== Tmem126a Transmembrane protein 126A in Rattus norvegicus ==

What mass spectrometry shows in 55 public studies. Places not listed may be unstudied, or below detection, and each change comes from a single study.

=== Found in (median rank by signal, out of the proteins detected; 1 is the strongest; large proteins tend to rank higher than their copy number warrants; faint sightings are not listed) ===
- kidney tubules | no. 440 of 5900 (1 study)
- glomerulus | no. 590 of 6200 (1 study)
- heart | no. 700 of 4100 (10 studies, middle half 530 to 1200)
- atrial cardiomyocytes | no. 850 of 4400 (1 study)
- left ventricle | no. 1100 of 5400 (1 study)
- skeletal muscle | no. 690 of 1700 (1 study)
- cultured neuronal cells | no. 1400 of 6300 (1 study)
- heart ventricle | no. 840 of 2100 (1 study)
- cerebral cortex | no. 1100 of 3900 (1 study)
- right ventricle | no. 1100 of 3200 (2 studies, 500 to 1700)
- heart left ventricle | no. 1200 of 3300 (4 studies, 650 to 2000)
- muscle | no. 910 of 1400 (1 study)
- kidney | no. 1500 of 4000 (6 studies, 1100 to 3800)
- primary hepatocytes | no. 1100 of 2200 (1 study)
- right atrium | no. 1900 of 5700 (1 study)
- left atrium | no. 2000 of 5600 (1 study)
- liver | no. 1400 of 2700 (10 studies, middle half 1100 to 1800)
- spinal cord | no. 2200 of 6200 (3 studies, 1800 to 2900)
- spermatids | no. 1800 of 4200 (1 study)
- R28 cells | no. 1900 of 4200 (1 study)
- testis | no. 1600 of 2900 (1 study)
- cerebellar white matter | no. 2200 of 4900 (1 study)
- Sertoli cells | no. 2100 of 4400 (1 study)
- cardiomyocytes | no. 2100 of 4000 (1 study)
- cerebellum molecular layer | no. 2400 of 5100 (1 study)
- brain | no. 1800 of 2800 (3 studies, 1800 to 3400)
- spermatocytes | no. 2300 of 4300 (1 study)
- INS-1E cells | no. 3500 of 10000 (1 study)
- NR8383 cells | no. 2800 of 6000 (1 study)
- hippocampus | no. 3200 of 6800 (4 studies, 2000 to 4900)
- INS-1 832/13 cells | no. 2200 of 3200 (1 study)
- PC12 cells | no. 2400 of 3600 (1 study)
- prostate | no. 2600 of 3900 (1 study)
- primitive heart tube | no. 3800 of 7100 (1 study)
- bone marrow mesenchymal stromal cells | no. 3800 of 7300 (1 study)
- heart primordium | no. 4300 of 7200 (1 study)
- neurointermediate lobe of pituitary | no. 4500 of 7400 (2 studies, 4100 to 4800)

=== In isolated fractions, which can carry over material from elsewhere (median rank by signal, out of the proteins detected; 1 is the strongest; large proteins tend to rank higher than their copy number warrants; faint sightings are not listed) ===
- INS-1E cells, nucleus | no. 1800 of 9300 (1 study)
- INS-1E cells, membranes | no. 2200 of 9300 (1 study)

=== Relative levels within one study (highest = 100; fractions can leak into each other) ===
- left ventricle 100, right ventricle 45, right atrium 42, left atrium 36
- heart 100, skeletal muscle 72, liver 44, kidney 39, down to lung 5
- angiotumoroids 100, microvascular fragment spheroids 69, tumor cell spheroids 49
- fractions of INS-1E cells: nucleus 100, membranes 66, whole 39

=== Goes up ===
- angiotumoroid (tumor cells plus microvascular fragments) vs tumor cell spheroid — angiotumoroids of primary rat breast tumor cells co-cultured with adipose-derived microvascular fragments in low-attachment culture vs spheroids of primary rat breast tumor cells grown in low-attachment culture — 2× (n=4)
- 3 days of differentiation vs undifferentiated myoblasts — membrane-enriched fraction of rat L6 myoblast cell line differentiated into myotubes — 1.5× (n=3)
- 7-day myotubes vs undifferentiated myoblasts — membrane-enriched fraction of rat L6 myoblast cell line differentiated into myotubes — 2.1× (n=3)

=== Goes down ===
- 15 days vs day of myocardial infarction, untreated — heart tissue of rats — 2× (n=3)

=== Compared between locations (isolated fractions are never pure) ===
- nucleus vs total lysate — Rattus norvegicus INS-1E cells — 2.4× higher (n=3)
- kidney vs lung — Rattus norvegicus — 7.5× higher (n=8, technical repeats)
- left atrium vs left ventricle — heart tissue of rats — 2.8× lower (n=3)
- skeletal muscle vs liver, both fresh frozen — Rattus norvegicus — 1.8× higher (n=4)
- testis vs liver — Rattus norvegicus — 2.5× lower (n=3)